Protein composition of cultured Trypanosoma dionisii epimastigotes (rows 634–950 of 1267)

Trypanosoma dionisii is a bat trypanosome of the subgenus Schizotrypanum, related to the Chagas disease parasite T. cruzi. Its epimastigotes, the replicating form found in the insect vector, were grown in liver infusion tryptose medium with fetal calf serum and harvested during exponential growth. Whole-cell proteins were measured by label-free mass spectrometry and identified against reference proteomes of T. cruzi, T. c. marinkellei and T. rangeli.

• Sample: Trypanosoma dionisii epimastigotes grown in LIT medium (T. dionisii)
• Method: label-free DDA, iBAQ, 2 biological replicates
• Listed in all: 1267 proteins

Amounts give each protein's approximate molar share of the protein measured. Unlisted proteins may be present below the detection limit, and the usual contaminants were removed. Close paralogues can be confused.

• Obg-like ATPase 1 (Tc00.1047053511625.50)	57 ppm
• Proteasome regulatory ATPase subunit 1 (TCDM_02535)	57 ppm
• Ubiquitin-conjugating enzyme e2 (TCDM_13769)	56 ppm
• Heat shock protein (TCDM_03754)	56 ppm
• Uncharacterized protein (Tc00.1047053507529.50)	55 ppm
• Phosphoinositide-binding protein (TCDM_03350)	55 ppm
• Elongation factor, putative (MOQ_004064)	55 ppm
• Uncharacterized protein (Tc00.1047053507317.34)	55 ppm
• Fatty acyl CoA synthetase 2, putative (MOQ_002147)	55 ppm
• Uncharacterized protein (Tc00.1047053504147.70)	55 ppm
• Mercaptopyruvate sulfurtransferase, putative (Tc00.1047053508173.40)	54 ppm
• P27 protein (Tc00.1047053508823.70)	54 ppm
• Succinate--CoA ligase (MOQ_004612)	54 ppm, detected in 1 of 2
• Aminopeptidase, putative,metallo-peptidase, Clan MF, Family M17, putative (MOQ_006221)	54 ppm
• NADH-dependent fumarate reductase, putative (Tc00.1047053503849.60)	54 ppm
• Calpain-like cysteine peptidase (TCDM_09424)	53 ppm
• Ankyrin/TPR repeat protein (MOQ_006543)	53 ppm
• Transketolase (Tc00.1047053511903.120)	53 ppm
• C3H1-type domain-containing protein (TCDM_01172)	53 ppm
• Cilia- and flagella-associated protein 52 (Tc00.1047053511693.70)	53 ppm
• Dolicholphosphate-mannose synthase (MOQ_008468)	53 ppm
• Fumarate hydratase, putative (Tc00.1047053509879.40)	52 ppm
• Heterogeneous nuclear ribonucleoprotein H/F, putative (Tc00.1047053504157.10)	52 ppm
• Cytochrome c1, heme protein, mitochondrial, putative (Tc00.1047053511391.160)	52 ppm
• U6 snRNA-associated Sm-like protein LSm5p (Tc00.1047053509065.124)	51 ppm
• Protein phosphatase 2C, putative (MOQ_007837)	50 ppm
• Proteasome regulatory non-ATPase subunit 1-2 (tcrpn1-2)	50 ppm
• Eukaryotic translation initiation factor 3 subunit a (Tc00.1047053508919.140)	50 ppm
• WD repeat-containing protein 54 beta-propeller domain-containing protein (TCDM_01926)	50 ppm
• Cytochrome c oxidase VIII (COX VIII), putative (Tc00.1047053407477.50)	50 ppm
• Flagellar attachment zone protein 1 (Tc00.1047053509631.140)	50 ppm
• ABC transporter (TCDM_05370)	50 ppm
• Guanine deaminase (TCDM_04261)	50 ppm
• Kinesin-like protein, putative (Tc00.1047053506155.30)	49 ppm
• Ribonucleoside-diphosphate reductase (Tc00.1047053506933.20)	49 ppm
• Serine/threonine-protein phosphatase (TCDM_04570)	49 ppm
• Eukaryotic release factor 3, putative (Tc00.1047053506297.300)	49 ppm
• Phosphomevalonate kinase-like protein, putative (Tc00.1047053507913.20)	49 ppm
• Adenylate kinase, putative (MOQ_005152)	49 ppm
• Aminopeptidase (Tc00.1047053508153.60)	49 ppm
• Sodium stibogluconate resistance protein (Tc00.1047053506681.40)	49 ppm
• Pyrroline-5-carboxylate reductase (TCDM_02525)	49 ppm
• Chaperonin HSP60, mitochondrial, putative (MOQ_002865)	49 ppm
• Mitochondrial RNA binding complex 1 subunit (Tc00.1047053503603.10)	48 ppm
• Glutamine synthetase, putative (Tc00.1047053503405.10)	48 ppm
• Fatty acyl CoA synthetase 2 (TCDM_06209)	48 ppm
• Serine/threonine-protein phosphatase (TCDM_07271)	48 ppm
• Ubiquitin-conjugating enzyme e2 (TCDM_14074)	47 ppm
• Serine hydroxymethyltransferase (Tc00.1047053510407.90)	47 ppm
• GP-PDE domain-containing protein (Tc00.1047053511901.30)	47 ppm
• Proteasome subunit alpha type (MOQ_007781)	47 ppm
• Inosine-5-monophosphate dehydrogenase (Tc00.1047053507211.40)	47 ppm
• Antigen 2 (Tc00.1047053509047.70)	47 ppm
• Mitochondrial processing peptidase alpha subunit (TCDM_04657)	46 ppm
• Nuclear lim interactor-interacting factor (TCDM_03710)	46 ppm
• Pyruvate kinase (TCDM_00417)	46 ppm
• Electron transfer flavoprotein-ubiquinone oxidoreductase, putative (Tc00.1047053506401.220)	46 ppm
• Uncharacterized protein (Tc00.1047053508461.370)	46 ppm
• RNA-binding protein (TCDM_02310)	45 ppm
• Acetylornithine deacetylase-like, putative (Tc00.1047053508971.40)	45 ppm
• Eukaryotic translation initiation factor 3 subunit, putative (MOQ_004171)	45 ppm
• Glutathione peroxidase (Tc00.1047053503899.110)	45 ppm
• Chaperone DNAJ protein (TCDM_05671)	45 ppm
• ABCG1 protein (ABCG1)	45 ppm
• Phosphoribulokinase/uridine kinase domain-containing protein (TCDM_05145)	45 ppm
• Valyl-tRNA synthetase (TCDM_14317)	44 ppm
• Mannose-1-phosphate guanyltransferase, putative (Tc00.1047053503589.10)	44 ppm
• Proteasome regulatory non-ATPase subunit 6, putative (Tc00.1047053508741.300)	44 ppm
• Prolyl oligopeptidase (TCDM_05965)	44 ppm
• Uncharacterized protein (Tc00.1047053511727.50)	44 ppm
• Malic enzyme (TCDM_00812)	44 ppm
• KU70 protein, putative (Tc00.1047053503643.10)	44 ppm
• Methionine aminopeptidase (Tc00.1047053507031.120)	43 ppm
• 2-hydroxy-3-oxopropionate reductase, putative (Tc00.1047053505807.180)	43 ppm
• J domain-containing protein (Tc00.1047053509937.160)	43 ppm
• Inosine-adenosine-guanosine-nucleoside hydrolase, putative (Tc00.1047053508153.640)	43 ppm, detected in 1 of 2
• Importin subunit alpha (Tc00.1047053509965.110)	42 ppm
• Protein kinase C substrate protein (TCDM_01282)	42 ppm
• Fumarate hydratase (TCDM_06503)	42 ppm
• Chaperonin containing t-complex protein, putative (MOQ_002948)	42 ppm
• Inositol-3-phosphate synthase (TCDM_08270)	42 ppm
• Uncharacterized protein (Tc00.1047053510187.140)	42 ppm
• RESC1/2 CYTH-like domain-containing protein (TCDM_07183)	42 ppm
• Eukaryotic translation initiation factor 4E type 6 (Tc00.1047053507519.30)	42 ppm
• Eukaryotic translation initiation factor 3 subunit 8, putative (Tc00.1047053507723.130)	41 ppm
• SUI1 domain-containing protein (TCDM_02024)	41 ppm
• Glutathione peroxidase (TCDM_14122)	41 ppm
• Heat shock protein 20 (TCDM_14195)	41 ppm
• Protein tyrosine phosphatase (TCDM_14028)	41 ppm, detected in 1 of 2
• Eukaryotic translation initiation factor 3 subunit L (TCDM_01223)	41 ppm
• Adenylate kinase, putative (Tc00.1047053510243.50)	41 ppm
• Serine/threonine-protein phosphatase 2A activator (TCDM_08000)	41 ppm
• MORN repeat-containing protein 1 (Tc00.1047053511729.60)	41 ppm
• Retrotransposon hot spot (RHS) protein, putative (Tc00.1047053507167.20)	40 ppm
• Chloride channel protein, putative (MOQ_005083)	40 ppm
• NADH dehydrogenase (TCDM_02932)	40 ppm
• 2-oxoglutarate dehydrogenase E1 component, putative (Tc00.1047053510717.30)	40 ppm
• Homoserine kinase, putative (MOQ_002057)	40 ppm
• Uncharacterized protein (Tc00.1047053506625.210)	39 ppm
• CFAP410 C-terminal domain-containing protein (Tc00.1047053510737.60)	39 ppm
• Aspartyl aminopeptidase (TCDM_00265)	39 ppm
• Nucleoporin (Tc00.1047053504109.20)	39 ppm
• Mitochondrial processing peptidase alpha subunit, putative (MOQ_002187)	39 ppm
• Uncharacterized protein (Tc00.1047053510733.50)	39 ppm
• HTH cro/C1-type domain-containing protein (Tc00.1047053511289.59)	38 ppm
• Proteasome regulatory non-ATPase subunit 7 (TCDM_05794)	38 ppm
• Flagellar radial spoke protein-like, putative (Tc00.1047053510149.120)	38 ppm
• Uncharacterized protein (TCDM_06478)	38 ppm
• Fatty acyl CoA synthetase 2, putative (Tc00.1047053506829.110)	38 ppm
• H/ACA ribonucleoprotein complex subunit (MOQ_002450)	38 ppm, detected in 1 of 2
• 1,2-Dihydroxy-3-keto-5-methylthiopentene dioxygenase, putative (MOQ_004136)	38 ppm
• Ethanolamine-phosphate cytidylyltransferase, putative (Tc00.1047053511727.120)	38 ppm
• ParcG domain containing protein (TCDM_08320)	38 ppm
• Actin (TCDM_00863)	37 ppm
• R27-2 protein (Tc00.1047053506303.80)	37 ppm
• Uncharacterized protein (MOQ_007509)	37 ppm
• Vesicle-associated membrane protein (VAMP), putative (Tc00.1047053511627.60)	37 ppm
• Leucyl-tRNA synthetase, putative (Tc00.1047053511049.40)	37 ppm
• Adenine phosphoribosyltransferase, putative (Tc00.1047053508207.70)	37 ppm
• Dynein arm light chain, putative (Tc00.1047053508647.210)	37 ppm
• Small ubiquitin protein, putative (Tc00.1047053507809.70)	37 ppm
• Eukaryotic translation initiation factor 3 subunit 7-like protein, putative (MOQ_002050)	37 ppm
• Lysine decarboxylase-like protein (Tc00.1047053510817.60)	37 ppm
• Cytidine deaminase-like protein, putative (Tc00.1047053510053.60)	37 ppm, detected in 1 of 2
• Uncharacterized protein (Tc00.1047053507063.150)	37 ppm
• Protein phosphatase 2C, putative (MOQ_001137)	36 ppm
• Transmembrane protein (TCDM_01051)	36 ppm
• Serine/threonine protein kinase, putative (MOQ_003676)	36 ppm
• Uncharacterized protein (TCDM_07495)	36 ppm
• DNA topoisomerase IA (TCDM_04626)	36 ppm
• Calpain-like cysteine peptidase (MOQ_006054)	35 ppm
• Eukaryotic translation initiation factor eIF-4E, putative (Tc00.1047053503593.10)	35 ppm
• Mitochondrial carrier protein (TCDM_07721)	35 ppm, detected in 1 of 2
• Importin subunit alpha (TCDM_01484)	35 ppm
• Uncharacterized protein (Tc00.1047053511573.20)	35 ppm
• NFACT RNA-binding domain-containing protein (TCDM_01389)	35 ppm
• UDP-sugar pyrophosphorylase (MOQ_007609)	35 ppm
• Proteasome subunit beta type (MOQ_003686)	34 ppm, detected in 1 of 2
• Aspartyl-tRNA synthetase, putative (Tc00.1047053510777.20)	34 ppm
• Coatomer subunit beta (TCDM_07381)	34 ppm
• Eukaryotic translation initiation factor 3 subunit h (Tc00.1047053508543.100)	34 ppm, detected in 1 of 2
• Coiled-coil domain-containing protein (Tc00.1047053507663.30)	34 ppm
• COP-coated vesicle membrane protein (TCDM_06571)	34 ppm
• Alanine racemase (TCDM_08914)	34 ppm
• T-complex protein 1 subunit gamma (MOQ_009429)	33 ppm
• Proteasome regulatory non-ATPase subunit, putative (Tc00.1047053511365.70)	33 ppm
• U-box domain protein, putative (Tc00.1047053506591.20)	33 ppm
• Calpain cysteine peptidase, putative (Tc00.1047053505985.9)	33 ppm
• Dihydrolipoamide acetyltransferase component of pyruvate dehydrogenase complex (Tc00.1047053510351.90)	33 ppm
• Phosphonopyruvate decarboxylase, putative (Tc00.1047053505965.50)	33 ppm
• Centromere/microtubule binding protein cbf5, putative (Tc00.1047053504069.90)	33 ppm
• Ubiquitin carboxyl-terminal hydrolase (TCDM_00861)	32 ppm
• NAD-dependent epimerase/dehydratase domain-containing protein (Tc00.1047053504057.40)	32 ppm
• 4E-interacting protein (Tc00.1047053508461.290)	32 ppm
• IQ calmodulin-binding protein (TCDM_00555)	32 ppm
• CCR4-NOT transcription complex subunit 10 (MOQ_003449)	32 ppm
• CCR4-NOT transcription complex subunit 1 (Tc00.1047053509247.30)	32 ppm
• Glutamyl-tRNA synthetase, putative (Tc00.1047053506831.70)	32 ppm
• Isoleucyl-tRNA synthetase, putative (Tc00.1047053509797.40)	31 ppm
• NAD(P)-dependent oxidoreductase, putative (Tc00.1047053507049.60)	31 ppm
• Glutaredoxin (TCDM_13878)	31 ppm, detected in 1 of 2
• 60S ribosomal protein L29 (Tc00.1047053510719.30)	31 ppm, detected in 1 of 2
• SAM domain-containing protein (Tc00.1047053508153.460)	31 ppm
• Kinesin-like protein (TCDM_04106)	31 ppm
• Succinate dehydrogenase subunit (Tc00.1047053507091.30)	30 ppm
• Proteasome regulatory ATPase subunit 2 (TCDM_12527)	30 ppm
• Isopentenyl-pyrophosphate isomerase (idi1)	30 ppm
• Trifunctional enzyme alpha subunit (TCDM_11999)	30 ppm
• Glucose-6-phosphate 1-dehydrogenase (Tc00.1047053509287.50)	30 ppm
• Protein kinase (TCDM_00502)	30 ppm
• START domain-containing protein (Tc00.1047053510101.270)	30 ppm
• EF-hand domain-containing protein (Tc00.1047053509023.10)	30 ppm
• ATP synthase delta (OSCP) subunit (Tc00.1047053506247.210)	30 ppm
• Pumilio protein (TCDM_01096)	30 ppm
• CS domain-containing protein (Tc00.1047053507007.70)	29 ppm, detected in 1 of 2
• Paraflagellar rod component (MOQ_003520)	29 ppm
• Soluble N-ethylmaleimide sensitive factor (NSF) attachment protein (TCDM_08138)	29 ppm
• Tryparedoxin (TPNI)	29 ppm
• Kinesin motor domain-containing protein (MOQ_001852)	29 ppm
• Leucine-rich repeat protein (TCDM_07671)	29 ppm, detected in 1 of 2
• Casein kinase II subunit beta (TCDM_11774)	29 ppm, detected in 1 of 2
• Uncharacterized protein (TCDM_09288)	29 ppm
• Oxidoreductase, putative (MOQ_003078)	29 ppm
• Pep3/Vps18 beta-propeller domain-containing protein (TCDM_01726)	28 ppm
• MPN domain-containing protein (Tc00.1047053508547.180)	28 ppm, detected in 1 of 2
• Aminopeptidase P1, putative (Tc00.1047053503991.20)	28 ppm
• Uncharacterized protein (MOQ_006469)	28 ppm
• 3-oxo-5-alpha-steroid 4-dehydrogenase, putative (Tc00.1047053457251.10)	28 ppm
• Aspartate carbamoyltransferase (tcact2)	28 ppm
• Quinone oxidoreductase (TCDM_00376)	28 ppm
• Cyclin 1, putative (Tc00.1047053508777.100)	28 ppm
• Trypanothione synthetase (TCDM_05464)	28 ppm
• Flagellar attachment zone protein 1 conserved domain-containing protein (Tc00.1047053507569.10)	28 ppm
• AAA+ ATPase domain-containing protein (TCDM_04102)	27 ppm
• Serine/threonine-protein phosphatase (Tc00.1047053510889.80)	27 ppm
• UDP-galactopyranose mutase (TCDM_02308)	27 ppm
• RESC1/2 CYTH-like domain-containing protein (MOQ_000059)	27 ppm
• Uncharacterized protein (Tc00.1047053506629.40)	27 ppm
• Aminopeptidase P, putative,metallo-peptidase, Clan MG, Family M24, putative (MOQ_004531)	27 ppm, detected in 1 of 2
• Ubiquitin-like domain-containing protein (TCDM_08498)	27 ppm
• Elongation of fatty acids protein (Tc00.1047053511245.140)	26 ppm
• Alanine--tRNA ligase (Tc00.1047053511825.220)	26 ppm
• Pretranslocation protein, alpha subunit, putative (Tc00.1047053510101.70)	26 ppm
• Mitochondrial oligo_U binding protein TBRGG1, putative (Tc00.1047053507927.20)	26 ppm
• Heat shock 70 kDa protein, mitochondrial, putative (Tc00.1047053506941.280)	26 ppm, detected in 1 of 2
• ADG1-like protein, putative (Tc00.1047053509777.64)	26 ppm, detected in 1 of 2
• C2 domain-containing protein (TCDM_11424)	26 ppm
• C-CAP/cofactor C-like domain-containing protein (MOQ_004889)	26 ppm
• Seryl-tRNA synthetase, putative (MOQ_000563)	26 ppm
• Mitochondrial import inner membrane translocase subunit TIM50 (Tc00.1047053509937.39)	26 ppm
• dTDP-glucose 4,6-dehydratase, putative (MOQ_001896)	26 ppm
• Paraflagellar rod component (TCDM_02927)	26 ppm
• Dynein heavy chain (TCDM_06634)	26 ppm
• Heterogeneous nuclear ribonucleoprotein H/F, putative (MOQ_009635)	25 ppm
• Mevalonate-diphosphate decarboxylase, putative (MOQ_004843)	25 ppm
• Cytochrome c oxidase subunit IX, putative (Tc00.1047053507611.280)	25 ppm
• Ribokinase (TCDM_01953)	25 ppm, detected in 1 of 2
• Uncharacterized protein (Tc00.1047053509063.10)	25 ppm
• ATP-dependent RNA helicase, putative (Tc00.1047053510741.180)	25 ppm
• Nucleoplasmin-like domain-containing protein (Tc00.1047053508543.129)	25 ppm, detected in 1 of 2
• Calpain-like cysteine peptidase, putative (Tc00.1047053504107.10)	25 ppm
• 60S ribosomal protein, putative (Tc00.1047053506605.150)	24 ppm, detected in 1 of 2
• Phenylalanyl-tRNA synthetase, putative (Tc00.1047053508271.10)	24 ppm
• Mitochondrial oligo U binding protein TBRGG1 (MOQ_001857)	24 ppm
• DNA-directed RNA polymerase II/III subunit (TCDM_14229)	24 ppm
• Centrin, putative (Tc00.1047053506401.90)	24 ppm, detected in 1 of 2
• C-1-tetrahydrofolate synthase (TCDM_01366)	24 ppm
• Uncharacterized protein (Tc00.1047053506123.70)	24 ppm, detected in 1 of 2
• Oligosaccharyl transferase subunit, putative (Tc00.1047053505163.80)	24 ppm
• JAB1/MPN/MOV34 metalloenzyme domain-containing protein (Tc00.1047053510421.210)	24 ppm
• RRM domain-containing protein (Tc00.1047053508209.39)	24 ppm, detected in 1 of 2
• Roadblock/LAMTOR2 domain-containing protein (Tc00.1047053510687.70)	24 ppm, detected in 1 of 2
• Clathrin heavy chain (TCDM_14166)	24 ppm, detected in 1 of 2
• Proteasome subunit beta type (Tc00.1047053508577.160)	23 ppm, detected in 1 of 2
• Kinetoplastid membrane protein KMP-11 (Tc00.1047053508413.68)	23 ppm, detected in 1 of 2
• NAA35-like TPR repeats domain-containing protein (TCDM_09229)	23 ppm
• Calpain-like cysteine peptidase, putative (MOQ_001731)	23 ppm
• Retrotransposon hot spot (RHS) protein, putative (Tc00.1047053504505.20)	23 ppm
• ATP-dependent DEAD/H RNA helicase, putative (Tc00.1047053508547.110)	23 ppm
• GTP-binding protein, putative (Tc00.1047053504149.110)	23 ppm
• RRM domain-containing protein (MOQ_000518)	23 ppm
• (d)CMP kinase (MOQ_005092)	23 ppm, detected in 1 of 2
• Cytochrome c oxidase assembly factor (TCDM_05651)	22 ppm
• Prefoldin subunit 2, putative (Tc00.1047053508777.180)	22 ppm, detected in 1 of 2
• 2-oxoglutarate dehydrogenase subunit (TCDM_07647)	22 ppm
• Exon junction complex core component (Mago)	22 ppm
• C-1-tetrahydrofolate synthase, cytoplasmic, putative (Tc00.1047053511517.60)	22 ppm, detected in 1 of 2
• Nuclear migration protein nudC (Tc00.1047053508857.50)	22 ppm
• Coatomer beta subunit, putative (MOQ_006066)	22 ppm
• Mitochondrial processing peptide beta subunit, putative (Tc00.1047053510155.80)	22 ppm
• Enkurin domain-containing protein (Tc00.1047053509877.10)	22 ppm
• Dynein (TCDM_04424)	22 ppm
• Glycylpeptide N-tetradecanoyltransferase (TCDM_00427)	22 ppm
• Thioredoxin-like protein, putative (Tc00.1047053508303.65)	22 ppm, detected in 1 of 2
• Post-transcriptional regulator MKT1 N-terminal domain-containing protein (MOQ_001007)	22 ppm
• ATP-dependent RNA helicase (MOQ_004178)	22 ppm
• Adenylate kinase (TCDM_04158)	21 ppm, detected in 1 of 2
• Uncharacterized protein (Tc00.1047053503975.50)	21 ppm
• Sterol C-24 reductase, putative (Tc00.1047053506577.120)	21 ppm
• Coronin, putative (Tc00.1047053510515.100)	21 ppm, detected in 1 of 2
• Dispersed gene family protein 1 (DGF-1), putative (Tc00.1047053509963.40)	21 ppm
• Rab11B GTPase, putative (Tc00.1047053508445.10)	21 ppm
• Flagellar radial spoke component, putative (Tc00.1047053504089.50)	21 ppm
• Uncharacterized protein (TCDM_07703)	21 ppm, detected in 1 of 2
• Arginyl-tRNA synthetase (TCDM_04526)	21 ppm
• 3,2-trans-enoyl-CoA isomerase, mitochondrial, putative (Tc00.1047053507107.40)	20 ppm, detected in 1 of 2
• RRM domain-containing protein (TCDM_06646)	20 ppm
• Uncharacterized protein (Tc00.1047053508355.290)	20 ppm
• Cytosolic leucyl aminopeptidase, putative (Tc00.1047053509859.40)	20 ppm
• ATP-dependent zinc metallopeptidase (TCDM_05053)	20 ppm
• Uncharacterized protein (TCDM_09646)	20 ppm
• Retrotransposon hot spot (RHS) protein, putative (Tc00.1047053507611.10)	20 ppm, detected in 1 of 2
• Cilia- and flagella-associated protein 45 (TCDM_03323)	20 ppm
• Ribosomal protein S19 (TCDM_13966)	19 ppm, detected in 1 of 2
• Isocitrate dehydrogenase (TCDM_07659)	19 ppm
• MSP domain-containing protein (Tc00.1047053510359.330)	19 ppm
• Succinate dehydrogenase flavoprotein subunit (TCDM_04262)	19 ppm
• Retrotransposon hot spot (RHS) protein, putative (Tc00.1047053506443.150)	19 ppm
• Radial spoke head protein 9 homolog (Tc00.1047053504153.200)	19 ppm, detected in 1 of 2
• FACT complex subunit (Tc00.1047053509761.10)	19 ppm
• MIF4G domain-containing protein (TCDM_03311)	19 ppm
• Uncharacterized protein (Tc00.1047053509005.60)	19 ppm, detected in 1 of 2
• RNA helicase (TCDM_05235)	19 ppm
• 3-hydroxyisobutyryl-CoA hydrolase, mitochondrial (Tc00.1047053511529.160)	19 ppm
• Thioredoxin, putative (MOQ_000433)	18 ppm
• Uncharacterized protein (TCDM_11735)	18 ppm
• Coatomer subunit alpha (TCDM_02435)	18 ppm
• Heat shock protein, putative (Tc00.1047053504153.310)	18 ppm
• Ribonuclease, putative (Tc00.1047053507221.20)	18 ppm
• Calpain-like cysteine peptidase (MOQ_004098)	18 ppm
• Uncharacterized protein (TCDM_10151)	17 ppm
• Calpain-like cysteine peptidase, putative (Tc00.1047053506721.30)	17 ppm
• Heat shock protein, putative (MOQ_006238)	17 ppm
• Cilia- and flagella-associated protein 36 (Tc00.1047053509733.130)	17 ppm
• IFT80/172/WDR35 TPR domain-containing protein (TCDM_09027)	17 ppm
• Clathrin heavy chain (MOQ_003685)	17 ppm
• Mitochondrial RNA binding protein, putative (Tc00.1047053506933.60)	17 ppm, detected in 1 of 2
• NADH dehydrogenase, putative (MOQ_003517)	17 ppm, detected in 1 of 2
• Protein phosphatase (MOQ_002672)	17 ppm
• Eukaryotic translation initiation factor 3 subunit 7-like protein (TCDM_02127)	17 ppm
• Uncharacterized protein (TCDM_08767)	16 ppm
• Serine/threonine-protein phosphatase (MOQ_002771)	16 ppm, detected in 1 of 2
• Uncharacterized protein (Tc00.1047053509563.50)	16 ppm
• Ras-related protein Rab-14 (Tc00.1047053504741.240)	16 ppm, detected in 1 of 2
• ATP-dependent RNA helicase FAL1 (TCDM_08391)	16 ppm
• CS domain-containing protein (MOQ_001407)	16 ppm
• Trichohyalin-plectin-homology domain-containing protein (TCDM_08680)	16 ppm
• DNA excision repair protein, putative,SNF2 family helicase-like protein, putative (MOQ_005050)	16 ppm, detected in 1 of 2
• Lysosomal/endosomal membrane protein p67 (TCDM_06484)	16 ppm
• ATP-dependent DEAD/H RNA helicase (Tc00.1047053508153.1050)	16 ppm
• Uncharacterized protein (MOQ_008816)	16 ppm
• Uncharacterized protein (TCDM_05303)	16 ppm
• Alpha-mannosidase (Tc00.1047053506195.120)	16 ppm
• Uncharacterized protein (TCDM_01898)	16 ppm, detected in 1 of 2
• Uncharacterized protein (TCDM_03201)	16 ppm, detected in 1 of 2
• Prohibitin, putative (MOQ_005301)	16 ppm
• Coatomer subunit delta (TCDM_03841)	16 ppm